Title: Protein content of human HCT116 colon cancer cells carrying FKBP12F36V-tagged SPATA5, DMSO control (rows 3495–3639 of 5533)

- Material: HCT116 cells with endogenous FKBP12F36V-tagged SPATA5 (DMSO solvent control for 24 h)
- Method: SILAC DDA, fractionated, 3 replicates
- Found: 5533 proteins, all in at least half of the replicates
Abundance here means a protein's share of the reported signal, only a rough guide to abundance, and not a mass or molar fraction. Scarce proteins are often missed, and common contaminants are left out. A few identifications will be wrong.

{"Gene": "FHIT", "Description": "Bis(5'-adenosyl)-triphosphatase", "Abundance (ppm)": 13, "Found in": "3/3"}
{"Gene": "CERS6", "Description": "Ceramide synthase 6", "Abundance (ppm)": 13, "Found in": "3/3"}
{"Gene": "SAV1", "Description": "Protein salvador homolog 1", "Abundance (ppm)": 13, "Found in": "3/3"}
{"Gene": "AKAP1", "Description": "A-kinase anchor protein 1, mitochondrial", "Abundance (ppm)": 13, "Found in": "3/3"}
{"Gene": "SURF2", "Description": "Surfeit locus protein 2", "Abundance (ppm)": 13, "Found in": "3/3"}
{"Gene": "MICA", "Description": "MHC class I polypeptide-related sequence A", "Abundance (ppm)": 13, "Found in": "3/3"}
{"Gene": "RIOK2", "Description": "Serine/threonine-protein kinase RIO2", "Abundance (ppm)": 13, "Found in": "3/3"}
{"Gene": "EIF2AK4", "Description": "eIF-2-alpha kinase GCN2", "Abundance (ppm)": 13, "Found in": "3/3"}
{"Gene": "RABEP1", "Description": "Rab GTPase-binding effector protein 1", "Abundance (ppm)": 13, "Found in": "3/3"}
{"Gene": "DLGAP4", "Description": "Disks large-associated protein 4", "Abundance (ppm)": 13, "Found in": "3/3"}
{"Gene": "SOX9", "Description": "Transcription factor SOX-9", "Abundance (ppm)": 13, "Found in": "3/3"}
{"Gene": "PDXP", "Description": "Chronophin", "Abundance (ppm)": 13, "Found in": "3/3"}
{"Gene": "GGA1", "Description": "ADP-ribosylation factor-binding protein GGA1", "Abundance (ppm)": 13, "Found in": "3/3"}
{"Gene": "CORO1A", "Description": "Coronin-1A", "Abundance (ppm)": 13, "Found in": "3/3"}
{"Gene": "KLF5", "Description": "Krueppel-like factor 5", "Abundance (ppm)": 13, "Found in": "3/3"}
{"Gene": "L1CAM", "Description": "Neural cell adhesion molecule L1", "Abundance (ppm)": 13, "Found in": "3/3"}
{"Gene": "SMPDL3B", "Description": "Acid sphingomyelinase-like phosphodiesterase 3b", "Abundance (ppm)": 13, "Found in": "3/3"}
{"Gene": "CGGBP1", "Description": "CGG triplet repeat-binding protein 1", "Abundance (ppm)": 12, "Found in": "3/3"}
{"Gene": "SORBS3", "Description": "Vinexin", "Abundance (ppm)": 12, "Found in": "3/3"}
{"Gene": "MAL2", "Description": "Protein MAL2", "Abundance (ppm)": 12, "Found in": "3/3"}
{"Gene": "SMIM12", "Description": "Small integral membrane protein 12", "Abundance (ppm)": 12, "Found in": "3/3"}
{"Gene": "AKAP9", "Description": "A-kinase anchor protein 9", "Abundance (ppm)": 12, "Found in": "3/3"}
{"Gene": "GCC1", "Description": "GRIP and coiled-coil domain-containing protein 1", "Abundance (ppm)": 12, "Found in": "3/3"}
{"Gene": "COA6", "Description": "Cytochrome c oxidase assembly factor 6 homolog", "Abundance (ppm)": 12, "Found in": "3/3"}
{"Gene": "CDK7", "Description": "Cyclin-dependent kinase 7", "Abundance (ppm)": 12, "Found in": "3/3"}
{"Gene": "METTL1", "Description": "tRNA (guanine-N(7)-)-methyltransferase", "Abundance (ppm)": 12, "Found in": "3/3"}
{"Gene": "SPRY4", "Description": "Protein sprouty homolog 4", "Abundance (ppm)": 12, "Found in": "3/3"}
{"Gene": "ITCH", "Description": "E3 ubiquitin-protein ligase Itchy homolog", "Abundance (ppm)": 12, "Found in": "3/3"}
{"Gene": "SNF8", "Description": "Vacuolar-sorting protein SNF8", "Abundance (ppm)": 12, "Found in": "3/3"}
{"Gene": "GOSR2", "Description": "Golgi SNAP receptor complex member 2", "Abundance (ppm)": 12, "Found in": "3/3"}
{"Gene": "RAC3", "Description": "Ras-related C3 botulinum toxin substrate 3", "Abundance (ppm)": 12, "Found in": "3/3"}
{"Gene": "TTF1", "Description": "Transcription termination factor 1", "Abundance (ppm)": 12, "Found in": "3/3"}
{"Gene": "THNSL1", "Description": "Threonine synthase-like 1", "Abundance (ppm)": 12, "Found in": "3/3"}
{"Gene": "UBXN6", "Description": "UBX domain-containing protein 6", "Abundance (ppm)": 12, "Found in": "3/3"}
{"Gene": "CPS1", "Description": "Carbamoyl-phosphate synthase [ammonia], mitochondrial", "Abundance (ppm)": 12, "Found in": "3/3"}
{"Gene": "TTI1", "Description": "TELO2-interacting protein 1 homolog", "Abundance (ppm)": 12, "Found in": "3/3"}
{"Gene": "CDKN2AIPNL", "Description": "CDKN2AIP N-terminal-like protein", "Abundance (ppm)": 12, "Found in": "3/3"}
{"Gene": "GLA", "Description": "Alpha-galactosidase A", "Abundance (ppm)": 12, "Found in": "3/3"}
{"Gene": "TBK1", "Description": "Serine/threonine-protein kinase TBK1", "Abundance (ppm)": 12, "Found in": "3/3"}
{"Gene": "SRFBP1", "Description": "Serum response factor-binding protein 1", "Abundance (ppm)": 12, "Found in": "3/3"}
{"Gene": "MDK", "Description": "Midkine", "Abundance (ppm)": 12, "Found in": "3/3"}
{"Gene": "SLC38A1", "Description": "Sodium-coupled neutral amino acid symporter 1", "Abundance (ppm)": 12, "Found in": "3/3"}
{"Gene": "THOC7", "Description": "THO complex subunit 7", "Abundance (ppm)": 12, "Found in": "3/3"}
{"Gene": "MRI1", "Description": "Methylthioribose-1-phosphate isomerase", "Abundance (ppm)": 12, "Found in": "3/3"}
{"Gene": "OPTN", "Description": "Optineurin", "Abundance (ppm)": 12, "Found in": "3/3"}
{"Gene": "SLC7A1", "Description": "High affinity cationic amino acid transporter 1", "Abundance (ppm)": 12, "Found in": "3/3"}
{"Gene": "SLC38A10", "Description": "Solute carrier family 38 member 10", "Abundance (ppm)": 12, "Found in": "3/3"}
{"Gene": "TONSL", "Description": "Tonsoku-like protein", "Abundance (ppm)": 12, "Found in": "3/3"}
{"Gene": "PIK3R4", "Description": "Phosphoinositide 3-kinase regulatory subunit 4", "Abundance (ppm)": 12, "Found in": "3/3"}
{"Gene": "ACOT11", "Description": "Acyl-coenzyme A thioesterase 11", "Abundance (ppm)": 12, "Found in": "3/3"}
{"Gene": "CLU", "Description": "Clusterin", "Abundance (ppm)": 12, "Found in": "3/3"}
{"Gene": "MAPK13", "Description": "Mitogen-activated protein kinase 13", "Abundance (ppm)": 12, "Found in": "3/3"}
{"Gene": "MAN1A2", "Description": "Mannosyl-oligosaccharide 1,2-alpha-mannosidase IB", "Abundance (ppm)": 12, "Found in": "3/3"}
{"Gene": "CHAF1B", "Description": "Chromatin assembly factor 1 subunit B", "Abundance (ppm)": 12, "Found in": "3/3"}
{"Gene": "LRSAM1", "Description": "E3 ubiquitin-protein ligase LRSAM1", "Abundance (ppm)": 12, "Found in": "3/3"}
{"Gene": "BCAR1", "Description": "Breast cancer anti-estrogen resistance protein 1", "Abundance (ppm)": 12, "Found in": "3/3"}
{"Gene": "GHITM", "Description": "Growth hormone-inducible transmembrane protein", "Abundance (ppm)": 12, "Found in": "3/3"}
{"Gene": "IFT27", "Description": "Intraflagellar transport protein 27 homolog", "Abundance (ppm)": 12, "Found in": "3/3"}
{"Gene": "WDR6", "Description": "tRNA (34-2'-O)-methyltransferase regulator WDR6", "Abundance (ppm)": 12, "Found in": "3/3"}
{"Gene": "OVCA2", "Description": "Esterase OVCA2", "Abundance (ppm)": 12, "Found in": "3/3"}
{"Gene": "NACC1", "Description": "Nucleus accumbens-associated protein 1", "Abundance (ppm)": 12, "Found in": "3/3"}
{"Gene": "LIMD1", "Description": "LIM domain-containing protein 1", "Abundance (ppm)": 12, "Found in": "3/3"}
{"Gene": "ORC2", "Description": "Origin recognition complex subunit 2", "Abundance (ppm)": 12, "Found in": "3/3"}
{"Gene": "GPAT3", "Description": "Glycerol-3-phosphate acyltransferase 3", "Abundance (ppm)": 12, "Found in": "3/3"}
{"Gene": "USP36", "Description": "Ubiquitin carboxyl-terminal hydrolase 36", "Abundance (ppm)": 12, "Found in": "3/3"}
{"Gene": "PHAX", "Description": "Phosphorylated adapter RNA export protein", "Abundance (ppm)": 12, "Found in": "3/3"}
{"Gene": "RBIS", "Description": "Ribosomal biogenesis factor", "Abundance (ppm)": 12, "Found in": "3/3"}
{"Gene": "STAG1", "Description": "Cohesin subunit SA-1", "Abundance (ppm)": 12, "Found in": "3/3"}
{"Gene": "APPL1", "Description": "DCC-interacting protein 13-alpha", "Abundance (ppm)": 12, "Found in": "3/3"}
{"Gene": "CIP2A", "Description": "Protein CIP2A", "Abundance (ppm)": 12, "Found in": "3/3"}
{"Gene": "RPP40", "Description": "Ribonuclease P protein subunit p40", "Abundance (ppm)": 12, "Found in": "3/3"}
{"Gene": "COQ8A", "Description": "Atypical kinase COQ8A, mitochondrial", "Abundance (ppm)": 12, "Found in": "3/3"}
{"Gene": "C1orf122", "Description": "Uncharacterized protein C1orf122", "Abundance (ppm)": 12, "Found in": "3/3"}
{"Gene": "VMA12", "Description": "Vacuolar ATPase assembly protein VMA12", "Abundance (ppm)": 12, "Found in": "3/3"}
{"Gene": "CDC42EP4", "Description": "Cdc42 effector protein 4", "Abundance (ppm)": 12, "Found in": "3/3"}
{"Gene": "DVL1/DVL1P1", "Description": "Segment polarity protein dishevelled homolog DVL-1", "Abundance (ppm)": 12, "Found in": "3/3"}
{"Gene": "UPF3B", "Description": "Regulator of nonsense transcripts 3B", "Abundance (ppm)": 12, "Found in": "3/3"}
{"Gene": "COG4", "Description": "Conserved oligomeric Golgi complex subunit 4", "Abundance (ppm)": 12, "Found in": "3/3"}
{"Gene": "INTS14", "Description": "Integrator complex subunit 14", "Abundance (ppm)": 12, "Found in": "3/3"}
{"Gene": "ZNF384", "Description": "Zinc finger protein 384", "Abundance (ppm)": 12, "Found in": "2/3"}
{"Gene": "NSMCE3", "Description": "Non-structural maintenance of chromosomes element 3 homolog", "Abundance (ppm)": 12, "Found in": "3/3"}
{"Gene": "TP53I3", "Description": "Quinone oxidoreductase PIG3", "Abundance (ppm)": 12, "Found in": "3/3"}
{"Gene": "ISCA2", "Description": "Iron-sulfur cluster assembly 2 homolog, mitochondrial", "Abundance (ppm)": 12, "Found in": "3/3"}
{"Gene": "ZGPAT", "Description": "Zinc finger CCCH-type with G patch domain-containing protein", "Abundance (ppm)": 12, "Found in": "3/3"}
{"Gene": "SLC44A1", "Description": "Choline transporter-like protein 1", "Abundance (ppm)": 12, "Found in": "3/3"}
{"Gene": "TMEM209", "Description": "Transmembrane protein 209", "Abundance (ppm)": 12, "Found in": "3/3"}
{"Gene": "METTL16", "Description": "RNA N(6)-adenosine-methyltransferase METTL16", "Abundance (ppm)": 12, "Found in": "3/3"}
{"Gene": "VPS13C", "Description": "Intermembrane lipid transfer protein VPS13C", "Abundance (ppm)": 12, "Found in": "3/3"}
{"Gene": "RSRC2", "Description": "Arginine/serine-rich coiled-coil protein 2", "Abundance (ppm)": 12, "Found in": "3/3"}
{"Gene": "CDK6", "Description": "Cyclin-dependent kinase 6", "Abundance (ppm)": 12, "Found in": "3/3"}
{"Gene": "SRP19", "Description": "Signal recognition particle 19 kDa protein", "Abundance (ppm)": 12, "Found in": "3/3"}
{"Gene": "TUT7", "Description": "Terminal uridylyltransferase 7", "Abundance (ppm)": 12, "Found in": "3/3"}
{"Gene": "LRRC42", "Description": "Leucine-rich repeat-containing protein 42", "Abundance (ppm)": 12, "Found in": "3/3"}
{"Gene": "TNFRSF10A", "Description": "Tumor necrosis factor receptor superfamily member 10A", "Abundance (ppm)": 12, "Found in": "3/3"}
{"Gene": "ALG13", "Description": "UDP-N-acetylglucosamine transferase subunit ALG13", "Abundance (ppm)": 12, "Found in": "3/3"}
{"Gene": "BAG5", "Description": "BAG family molecular chaperone regulator 5", "Abundance (ppm)": 12, "Found in": "3/3"}
{"Gene": "RCC1L", "Description": "RCC1-like G exchanging factor-like protein", "Abundance (ppm)": 12, "Found in": "3/3"}
{"Gene": "SCOC", "Description": "Short coiled-coil protein", "Abundance (ppm)": 12, "Found in": "3/3"}
{"Gene": "SLC35A4", "Description": "SLC35A4 upstream open reading frame protein", "Abundance (ppm)": 12, "Found in": "3/3"}
{"Gene": "RIMOC1", "Description": "RAB7A-interacting MON1-CCZ1 complex subunit 1", "Abundance (ppm)": 12, "Found in": "3/3"}
{"Gene": "MLX", "Description": "Max-like protein X", "Abundance (ppm)": 12, "Found in": "3/3"}
{"Gene": "CHD8", "Description": "Chromodomain-helicase-DNA-binding protein 8", "Abundance (ppm)": 12, "Found in": "3/3"}
{"Gene": "PTPN2", "Description": "Tyrosine-protein phosphatase non-receptor type 2", "Abundance (ppm)": 12, "Found in": "3/3"}
{"Gene": "BABAM1", "Description": "BRISC and BRCA1-A complex member 1", "Abundance (ppm)": 12, "Found in": "3/3"}
{"Gene": "TRIP4", "Description": "Activating signal cointegrator 1", "Abundance (ppm)": 12, "Found in": "3/3"}
{"Gene": "PHC3", "Description": "Polyhomeotic-like protein 3", "Abundance (ppm)": 12, "Found in": "3/3"}
{"Gene": "LPCAT2", "Description": "Lysophosphatidylcholine acyltransferase 2", "Abundance (ppm)": 12, "Found in": "3/3"}
{"Gene": "ELMOD2", "Description": "ELMO domain-containing protein 2", "Abundance (ppm)": 12, "Found in": "3/3"}
{"Gene": "COQ3", "Description": "Ubiquinone biosynthesis O-methyltransferase, mitochondrial", "Abundance (ppm)": 12, "Found in": "3/3"}
{"Gene": "YTHDC2", "Description": "3'-5' RNA helicase YTHDC2", "Abundance (ppm)": 11, "Found in": "3/3"}
{"Gene": "POP4", "Description": "Ribonuclease P protein subunit p29", "Abundance (ppm)": 11, "Found in": "3/3"}
{"Gene": "NFYA", "Description": "Nuclear transcription factor Y subunit alpha", "Abundance (ppm)": 11, "Found in": "3/3"}
{"Gene": "MIEF1", "Description": "Mitochondrial ribosome and complex I assembly factor AltMIEF1", "Abundance (ppm)": 11, "Found in": "3/3"}
{"Gene": "STEEP1", "Description": "STING ER exit protein", "Abundance (ppm)": 11, "Found in": "3/3"}
{"Gene": "GPN1", "Description": "GPN-loop GTPase 1", "Abundance (ppm)": 11, "Found in": "3/3"}
{"Gene": "MED29", "Description": "Mediator of RNA polymerase II transcription subunit 29", "Abundance (ppm)": 11, "Found in": "3/3"}
{"Gene": "MROH1", "Description": "Maestro heat-like repeat-containing protein family member 1", "Abundance (ppm)": 11, "Found in": "3/3"}
{"Gene": "EZH2", "Description": "Histone-lysine N-methyltransferase EZH2", "Abundance (ppm)": 11, "Found in": "3/3"}
{"Gene": "EPB41", "Description": "Protein 4.1", "Abundance (ppm)": 11, "Found in": "3/3"}
{"Gene": "ALG2", "Description": "Alpha-1,3/1,6-mannosyltransferase ALG2", "Abundance (ppm)": 11, "Found in": "3/3"}
{"Gene": "SPC24", "Description": "Kinetochore protein Spc24", "Abundance (ppm)": 11, "Found in": "3/3"}
{"Gene": "FAM169A", "Description": "Soluble lamin-associated protein of 75 kDa", "Abundance (ppm)": 11, "Found in": "3/3"}
{"Gene": "SYT1", "Description": "Synaptotagmin-1", "Abundance (ppm)": 11, "Found in": "3/3"}
{"Gene": "SMARCA1", "Description": "SWI/SNF-related matrix-associated actin-dependent regulator of chromatin subfamily A member 1", "Abundance (ppm)": 11, "Found in": "3/3"}
{"Gene": "SMURF2", "Description": "E3 ubiquitin-protein ligase SMURF2", "Abundance (ppm)": 11, "Found in": "3/3"}
{"Gene": "CEP55", "Description": "Centrosomal protein of 55 kDa", "Abundance (ppm)": 11, "Found in": "3/3"}
{"Gene": "OTUD4", "Description": "OTU domain-containing protein 4", "Abundance (ppm)": 11, "Found in": "3/3"}
{"Gene": "GLYR1", "Description": "Cytokine-like nuclear factor N-PAC", "Abundance (ppm)": 11, "Found in": "3/3"}
{"Gene": "AIFM2", "Description": "Ferroptosis suppressor protein 1", "Abundance (ppm)": 11, "Found in": "3/3"}
{"Gene": "MECR", "Description": "Enoyl-[acyl-carrier-protein] reductase, mitochondrial", "Abundance (ppm)": 11, "Found in": "3/3"}
{"Gene": "DYNLT1", "Description": "Dynein light chain Tctex-type 1", "Abundance (ppm)": 11, "Found in": "3/3"}
{"Gene": "CHURC1-FNTB", "Description": "Protein farnesyltransferase subunit beta", "Abundance (ppm)": 11, "Found in": "3/3"}
{"Gene": "SIPA1", "Description": "Signal-induced proliferation-associated protein 1", "Abundance (ppm)": 11, "Found in": "3/3"}
{"Gene": "NUSAP1", "Description": "Nucleolar and spindle-associated protein 1", "Abundance (ppm)": 11, "Found in": "3/3"}
{"Gene": "POMK", "Description": "Protein O-mannose kinase", "Abundance (ppm)": 11, "Found in": "3/3"}
{"Gene": "TIMMDC1", "Description": "Complex I assembly factor TIMMDC1, mitochondrial", "Abundance (ppm)": 11, "Found in": "3/3"}
{"Gene": "FRYL", "Description": "Protein furry homolog-like", "Abundance (ppm)": 11, "Found in": "3/3"}
{"Gene": "YIPF5", "Description": "Protein YIPF5", "Abundance (ppm)": 11, "Found in": "3/3"}
{"Gene": "LAMB3", "Description": "Laminin subunit beta-3", "Abundance (ppm)": 11, "Found in": "3/3"}
{"Gene": "COG5", "Description": "Conserved oligomeric Golgi complex subunit 5", "Abundance (ppm)": 11, "Found in": "3/3"}
{"Gene": "AMFR", "Description": "E3 ubiquitin-protein ligase AMFR", "Abundance (ppm)": 11, "Found in": "3/3"}
{"Gene": "RNASET2", "Description": "Ribonuclease T2", "Abundance (ppm)": 11, "Found in": "3/3"}
{"Gene": "AIF1L", "Description": "Allograft inflammatory factor 1-like", "Abundance (ppm)": 11, "Found in": "3/3"}
{"Gene": "WASL", "Description": "Actin nucleation-promoting factor WASL", "Abundance (ppm)": 11, "Found in": "3/3"}
{"Gene": "SMG8", "Description": "Nonsense-mediated mRNA decay factor SMG8", "Abundance (ppm)": 11, "Found in": "3/3"}